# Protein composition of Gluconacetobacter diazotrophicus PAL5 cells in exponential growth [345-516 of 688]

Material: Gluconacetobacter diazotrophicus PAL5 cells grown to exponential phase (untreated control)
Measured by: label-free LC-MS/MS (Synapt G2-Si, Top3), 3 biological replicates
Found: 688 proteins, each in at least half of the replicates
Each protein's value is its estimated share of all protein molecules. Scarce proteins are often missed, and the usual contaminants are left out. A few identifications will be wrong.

| rank | symbol | protein id | name | abundance (%) | detected in |
| --- | --- | --- | --- | --- | --- |
| 345 | GDI1728 | A9HHR5 | Conserved protein | 0.081 | 3/3 |
| 346 | GDI1640 | A9HH27 | Aldo/keto reductase | 0.081 | 3/3 |
| 347 | pyrC | A9GZR4 | Putative dihydro-orotase protein | 0.081 | 3/3 |
| 348 | GDI2207 | A9HLC8 | CRISPR-associated protein, Cse4 family | 0.081 | 3/3 |
| 349 | hemE | A9HDX7 | Uroporphyrinogen decarboxylase | 0.081 | 3/3 |
| 350 | coaBC | A9HI24 | Deoxyuridine 5'-triphosphate nucleotidohydrolase | 0.08 | 3/3 |
| 351 | GDI1733 | A9HHS9 | Acetoin(Diacetyl) reductase | 0.08 | 3/3 |
| 352 | GDI3364 | A9H3E6 | Putative general stress response protein | 0.08 | 3/3 |
| 353 | oprM | A9HEG4 | Putative Outer membrane protein oprM | 0.08 | 3/3 |
| 354 | pnp | A9HF35 | Polyribonucleotide nucleotidyltransferase | 0.08 | 3/3 |
| 355 | purQ | A9HJG0 | Phosphoribosylformylglycinamidine synthase subunit PurQ | 0.08 | 3/3 |
| 356 | pckA | A9H8M9 | Phosphoenolpyruvate carboxykinase (ATP) | 0.08 | 3/3 |
| 357 | GDI1332 | A9HET1 | Peptidase protein | 0.078 | 3/3 |
| 358 | cysD | A9H0V9 | Phosphoadenosine phosphosulfate reductase | 0.078 | 3/3 |
| 359 | galM | A9HBF6 | Aldose 1-epimerase | 0.078 | 3/3 |
| 360 | GDI1373 | A9HF41 | Conserved protein | 0.078 | 3/3 |
| 361 | trpC | A9HJA0 | Indole-3-glycerol phosphate synthase | 0.078 | 3/3 |
| 362 | mtrA | A9HIE2 | Putative DNA-binding response regulator mtrA | 0.078 | 3/3 |
| 363 | GDI0931 | A9HBY8 | Polyphenol oxidase | 0.077 | 3/3 |
| 364 | ribH | A9HDF5 | 6,7-dimethyl-8-ribityllumazine synthase | 0.077 | 3/3 |
| 365 | hupB | A9HP12 | Histone family protein DNA-binding protein | 0.076 | 3/3 |
| 366 | deaD | A9H0S9 | DEAD/DEAH box helicase domain protein | 0.076 | 3/3 |
| 367 | osmC | A9H0U0 | Putative peroxiredoxin osmC | 0.076 | 3/3 |
| 368 | GDI2090 | A9HKF2 | Peptidase U62 modulator of DNA gyrase | 0.076 | 3/3 |
| 369 | lpxD | A9HKU5 | UDP-3-O-acylglucosamine N-acyltransferase | 0.076 | 3/3 |
| 370 | rpsC | A9H3P5 | Small ribosomal subunit protein uS3 | 0.076 | 3/3 |
| 371 | ppiD | A9HJ89 | Peptidyl-prolyl cis-trans isomerase D | 0.075 | 3/3 |
| 372 | GDI1380 | A9HF59 | Aldo/keto reductase family | 0.075 | 3/3 |
| 373 | thiE | A9HI58 | Thiamine-phosphate pyrophosphorylase | 0.074 | 3/3 |
| 374 | fabI | A9H0U5 | Enoyl-[acyl-carrier-protein] reductase | 0.073 | 3/3 |
| 375 | GDI1387 | A9HF96 | Uncharacterized protein | 0.073 | 3/3 |
| 376 | GDI2217 | A9HLF6 | Ferredoxin--NADP reductase | 0.073 | 3/3 |
| 377 | gltX1 | A9GZS1 | Glutamate--tRNA ligase 1 | 0.072 | 3/3 |
| 378 | GDI1430 | A9HFJ9 | Membrane dipeptidase | 0.072 | 3/3 |
| 379 | trpB | A9HE87 | Tryptophan synthase beta chain | 0.072 | 3/3 |
| 380 | prfB | A9HF65 | Peptide chain release factor 2 | 0.072 | 3/3 |
| 381 | namA | A9H535 | NADPH dehydrogenase | 0.071 | 3/3 |
| 382 | GDI0739 | A9HAF1 | DUF2272 domain-containing protein | 0.071 | 3/3 |
| 383 | ppi | A9HM70 | Peptidyl-prolyl cis-trans isomerase | 0.071 | 3/3 |
| 384 | GDI1383 | A9HF68 | Protein TonB | 0.071 | 3/3 |
| 385 | GDI2077 | A9HKB6 | Glutathione peroxidase | 0.07 | 3/3 |
| 386 | GDI2834 | A9HQQ2 | Putative sulfotransferase | 0.07 | 3/3 |
| 387 | GDI3644 | A9H730 | NHL repeat containing protein | 0.07 | 3/3 |
| 388 | rplO | A9H3K5 | Large ribosomal subunit protein uL15 | 0.069 | 3/3 |
| 389 | GDI3766 | A9H9H3 | Uncharacterized protein | 0.068 | 3/3 |
| 390 | GDI0175 | A9H282 | Conserved protein | 0.067 | 3/3 |
| 391 | GDI1034 | A9HCQ6 | Aminotransferase | 0.067 | 3/3 |
| 392 | GDI0864 | A9HBF1 | Putative toluene tolerance | 0.066 | 3/3 |
| 393 | ackA | A9HGX6 | Acetate kinase | 0.066 | 3/3 |
| 394 | emrA | A9H3B5 | Multidrug resistance protein A | 0.066 | 3/3 |
| 395 | tyrS | A9HMK2 | Tyrosine--tRNA ligase | 0.066 | 3/3 |
| 396 | GDI2087 | A9HKE4 | Major royal jelly protein | 0.066 | 3/3 |
| 397 | sufD | A9HRY4 | Putative FeS assembly protein SufD | 0.065 | 3/3 |
| 398 | infC | A9HFP7 | Translation initiation factor IF-3 | 0.065 | 3/3 |
| 399 | GDI3142 | A9H073 | Alcohol dehydrogenase GroES domain protein | 0.065 | 3/3 |
| 400 | pmtA | A9HKI4 | Putative phosphatidylethanolamine N-methyltransferase | 0.065 | 3/3 |
| 401 | hisC | A9H311 | Histidinol-phosphate aminotransferase | 0.065 | 3/3 |
| 402 | dapD | A9HKR5 | 2,3,4,5-tetrahydropyridine-2,6-dicarboxylate N-succinyltransferase | 0.065 | 3/3 |
| 403 | GDI0932 | A9HBZ1 | Uncharacterized protein | 0.064 | 3/3 |
| 404 | GDI0770 | A9HAM5 | Porin | 0.064 | 3/3 |
| 405 | pdhC | A9HJB2 | Acetyltransferase component of pyruvate dehydrogenase complex | 0.064 | 3/3 |
| 406 | rplX | A9H3N1 | Large ribosomal subunit protein uL24 | 0.064 | 3/3 |
| 407 | tldD | A9HEU1 | Peptidase protein, modulator of DNA gyrase | 0.064 | 3/3 |
| 408 | GDI1976 | A9HJK6 | Putative auto-transporter adhesin head GIN domain-containing protein | 0.063 | 3/3 |
| 409 | ilvC | A9GZJ4 | Ketol-acid reductoisomerase (NADP(+)) | 0.063 | 3/3 |
| 410 | tatA | A9H8F8 | Sec-independent protein translocase protein TatA | 0.063 | 3/3 |
| 411 | vacJ | A9HBF3 | Putatiev lipoprotein vacJ | 0.063 | 3/3 |
| 412 | GDI1666 | A9HH94 | Flagellin assembly protein | 0.063 | 3/3 |
| 413 | phdA | A9HJA6 | Pyruvate dehydrogenase E1 component subunit alpha | 0.063 | 3/3 |
| 414 | GDI1291 | A9HEH6 | Aspartyl-tRNA synthetase | 0.062 | 3/3 |
| 415 | GDI0594 | A9H8I6 | Metal-dependent protein hydrolase | 0.062 | 3/3 |
| 416 | ccp | A9HK81 | Putative cytochrome c551 peroxidase | 0.062 | 3/3 |
| 417 | ahcY | A9HFJ7 | Adenosylhomocysteinase | 0.062 | 3/3 |
| 418 | mreB | A9HM98 | Putative rod shape-determining protein mreB | 0.062 | 3/3 |
| 419 | trpG | A9HJ94 | Glutamine amidotransferase of anthranilate synthase | 0.061 | 3/3 |
| 420 | metE | A9HNX4 | 5-methyltetrahydropteroyltriglutamate--homocysteine methyltransferase | 0.061 | 3/3 |
| 421 | GDI1796 | A9HI92 | Putative rare lipoprotein A | 0.061 | 3/3 |
| 422 | GDI1434 | A9HFL0 | TonB-dependent receptor | 0.061 | 3/3 |
| 423 | hemH | A9HEQ4 | Ferrochelatase | 0.061 | 3/3 |
| 424 | frmA | A9HIP1 | S-(hydroxymethyl)glutathione dehydrogenase | 0.061 | 3/3 |
| 425 | clpX | A9HRV3 | ATP-dependent Clp protease ATP-binding subunit ClpX | 0.06 | 3/3 |
| 426 | mcpA | A9HHE0 | Chemoreceptor mcpA (Methyl-accepting chemotaxis protein) | 0.06 | 3/3 |
| 427 | lepB | A9H4M0 | Signal peptidase I | 0.06 | 3/3 |
| 428 | rrmJ | A9HIS5 | Ribosomal RNA large subunit methyltransferase E | 0.06 | 3/3 |
| 429 | thyX | A9HBG1 | Flavin-dependent thymidylate synthase | 0.059 | 3/3 |
| 430 | GDI0912 | A9HBT6 | Conserved protein | 0.059 | 3/3 |
| 431 | trpD | A9HJ97 | Anthranilate phosphoribosyltransferase | 0.059 | 3/3 |
| 432 | GDI1214 | A9HDX4 | HAD-superfamily hydrolase, subfamily IA, variant 3 | 0.059 | 3/3 |
| 433 | pheS | A9H167 | Phenylalanine--tRNA ligase alpha subunit | 0.059 | 3/3 |
| 434 | rutF | A9HE57 | Putative flavin reductase | 0.058 | 3/3 |
| 435 | GDI1708 | A9HHL8 | Putative pilus assembly protein | 0.058 | 3/3 |
| 436 | pqqB | A9HEC4 | Coenzyme PQQ synthesis protein B | 0.058 | 3/3 |
| 437 | GDI0722 | A9HAA5 | Hopanoid biosynthesis associated radical SAM protein HpnH | 0.058 | 3/3 |
| 438 | accD | A9HE81 | Acetyl-coenzyme A carboxylase carboxyl transferase subunit beta | 0.058 | 3/3 |
| 439 | oprJ | A9HA51 | Outer membrane protein | 0.057 | 3/3 |
| 440 | cobC | A9HH08 | Alpha-ribazole phosphatase | 0.057 | 3/3 |
| 441 | GDI0062 | A9GZV1 | CRISPR-associated protein, Csd1 family | 0.057 | 3/3 |
| 442 | rho | A9HE94 | Transcription termination factor Rho | 0.057 | 3/3 |
| 443 | GDI1037 | A9HCR3 | Uncharacterized protein | 0.057 | 3/3 |
| 444 | GDI3255 | A9H121 | Carboxymethylenebutenolidase | 0.057 | 3/3 |
| 445 | GDI0869 | A9HBG4 | Stringent starvation protein B | 0.057 | 3/3 |
| 446 | GDI3715 | A9H7L9 | TonB-dependent receptor | 0.056 | 3/3 |
| 447 | GDI3850 | A9HA48 | Secretion protein, HlyD-family | 0.056 | 3/3 |
| 448 | fumA | A9HBG7 | Fumarate hydratase class I | 0.056 | 3/3 |
| 449 | etfD | A9HEE4 | Electron transfer flavoprotein-ubiquinone oxidoreductase | 0.056 | 3/3 |
| 450 | pepA | A9H1J4 | Probable cytosol aminopeptidase | 0.056 | 3/3 |
| 451 | lolA | A9H103 | Outer-membrane lipoprotein carrier protein | 0.055 | 3/3 |
| 452 | pdxA | A9HET4 | 4-hydroxythreonine-4-phosphate dehydrogenase | 0.055 | 3/3 |
| 453 | GDI2166 | A9HL10 | 6-phosphogluconate dehydrogenase NAD-binding | 0.055 | 3/3 |
| 454 | GDI1696 | A9HHI4 | Putative flagellar hook-associated protein | 0.055 | 2/3 |
| 455 | GDI1421 | A9HFH9 | Alkyl hydroperoxide reductase/ Thiol specific antioxidant/ Mal allergen | 0.055 | 3/3 |
| 456 | sdhB | A9HFD5 | Succinate dehydrogenase iron-sulfur subunit | 0.054 | 3/3 |
| 457 | gloB | A9H1G0 | Hydroxyacylglutathione hydrolase | 0.054 | 3/3 |
| 458 | GDI3899 | A9HT61 | Partitioning protein | 0.054 | 3/3 |
| 459 | bioB | A9HRF2 | Biotin synthase | 0.054 | 3/3 |
| 460 | GDI3115 | A9HSC5 | Gluconokinase | 0.054 | 3/3 |
| 461 | GDI1212 | A9HDX0 | Putative Aldose 1-epimerase | 0.053 | 3/3 |
| 462 | rutE | A9HFB0 | NADH dehydrogenase/NAD(P)H nitroreductase rutE | 0.053 | 3/3 |
| 463 | gmk | A9HDA8 | Guanylate kinase | 0.053 | 3/3 |
| 464 | GDI2006 | A9HJT9 | Aminotransferase class-III | 0.053 | 3/3 |
| 465 | mdtA | A9H3E8 | Putative multidrug resistance protein mdtA | 0.053 | 3/3 |
| 466 | GDI1182 | A9HDN7 | Putative exported protein | 0.052 | 3/3 |
| 467 | GDI3250 | A9H108 | Glutamate--cysteine ligase | 0.052 | 3/3 |
| 468 | moeA | A9HJ67 | Putative molybdopterin biosynthesis protein moeA | 0.052 | 3/3 |
| 469 | atpH | A9H9A1 | ATP synthase subunit delta | 0.051 | 3/3 |
| 470 | flgH | A9HHH1 | Flagellar L-ring protein | 0.051 | 3/3 |
| 471 | GDI3368 | A9H3F7 | Outer membrane protein | 0.051 | 3/3 |
| 472 | GDI3280 | A9H189 | Putative xanthine dehydrogenase iron-sulfur-binding subunit | 0.051 | 3/3 |
| 473 | GDI2059 | A9HK68 | Uncharacterized protein | 0.051 | 3/3 |
| 474 | GDI3064 | A9HS00 | Putative serine carboxypeptidase | 0.051 | 3/3 |
| 475 | GDI1950 | A9HJD6 | Putative CinA-like | 0.05 | 3/3 |
| 476 | pheT | A9H165 | Phenylalanine--tRNA ligase beta subunit | 0.05 | 3/3 |
| 477 | recA | A9HM16 | Protein RecA | 0.05 | 3/3 |
| 478 | GDI3322 | A9H1J9 | Threonylcarbamoyl-AMP synthase | 0.049 | 3/3 |
| 479 | dxs | A9HIR0 | 1-deoxy-D-xylulose-5-phosphate synthase | 0.048 | 3/3 |
| 480 | GDI0523 | A9H7Y9 | Quinone oxidoreductase | 0.048 | 3/3 |
| 481 | mtnA | A9HLJ6 | Methylthioribose-1-phosphate isomerase | 0.048 | 3/3 |
| 482 | GDI2379 | A9HMM2 | Uncharacterized protein | 0.048 | 3/3 |
| 483 | ispH | A9HS93 | 4-hydroxy-3-methylbut-2-enyl diphosphate reductase | 0.048 | 3/3 |
| 484 | trpS | A9HIP8 | Tryptophan--tRNA ligase | 0.048 | 3/3 |
| 485 | pyrF | A9HES3 | Orotidine 5'-phosphate decarboxylase | 0.048 | 3/3 |
| 486 | rpsK | A9H3J3 | Small ribosomal subunit protein uS11 | 0.048 | 3/3 |
| 487 | GDI1604 | A9HGT6 | Putative secretion protein, HlyD-family | 0.048 | 3/3 |
| 488 | fucU | A9HPM0 | Fucose operon fucU protein | 0.047 | 3/3 |
| 489 | GDI3266 | A9H151 | Folate-binding protein YgfZ | 0.047 | 3/3 |
| 490 | trxB | A9H0A5 | Thioredoxin reductase | 0.047 | 3/3 |
| 491 | nouI | A9HRS9 | NADH-quinone oxidoreductase subunit I | 0.046 | 3/3 |
| 492 | GDI1706 | A9HHL4 | Flp pilus assembly protein CpaB | 0.046 | 3/3 |
| 493 | GDI2089 | A9HKF0 | Peptidase, family M16 | 0.046 | 3/3 |
| 494 | rnd | A9HKL8 | Putative ribonuclease D | 0.046 | 3/3 |
| 495 | GDI0213 | A9H2I4 | Choloylglycine hydrolase | 0.046 | 3/3 |
| 496 | GDI3060 | A9HRZ0 | Putative transcriptional regulator, rrf2 family | 0.046 | 3/3 |
| 497 | mtnC | A9H8G7 | Enolase-phosphatase E1 | 0.046 | 3/3 |
| 498 | ilvD | A9HA40 | Dihydroxy-acid dehydratase | 0.045 | 3/3 |
| 499 | GDI3263 | A9H142 | Dihydroorotase | 0.045 | 3/3 |
| 500 | GDI2212 | A9HLE3 | Uncharacterized protein | 0.045 | 3/3 |
| 501 | rbsK | A9H0C5 | Ribokinase | 0.045 | 3/3 |
| 502 | GDI0730 | A9HAC6 | Putative short-chain dehydrogenase | 0.045 | 3/3 |
| 503 | GDI1223 | A9HDZ9 | Putative TonB-dependent receptor | 0.045 | 3/3 |
| 504 | GDI0924 | A9HBW8 | Conserved protein | 0.045 | 3/3 |
| 505 | flgI | A9HH48 | Flagellar P-ring protein | 0.045 | 3/3 |
| 506 | BFR | A9H7G6 | Bacterioferritin | 0.045 | 3/3 |
| 507 | lexA | A9HJ64 | LexA repressor | 0.044 | 3/3 |
| 508 | modE | A9HJC5 | Putative molybdenum transport protein modE | 0.044 | 3/3 |
| 509 | garS | A9H4P1 | Phosphoribosylamine--glycine ligase | 0.044 | 3/3 |
| 510 | GDI1239 | A9HE44 | Sel1 domain protein repeat-containing protein | 0.044 | 3/3 |
| 511 | GDI1990 | A9HJP9 | Peptidase M24 | 0.043 | 3/3 |
| 512 | GDI0259 | A9H2U3 | Putative NAD dependent epimerase | 0.043 | 3/3 |
| 513 | GDI2523 | A9HNM6 | Amidinotransferase | 0.043 | 3/3 |
| 514 | GDI1775 | A9HI41 | DUF3108 domain-containing protein | 0.042 | 3/3 |
| 515 | folE | A9HAP7 | GTP cyclohydrolase 1 | 0.042 | 3/3 |
| 516 | GDI1412 | A9HFF6 | Prolyl 4-hydroxylase alpha subunit Fe(2+) 2OG dioxygenase domain-containing protein | 0.042 | 3/3 |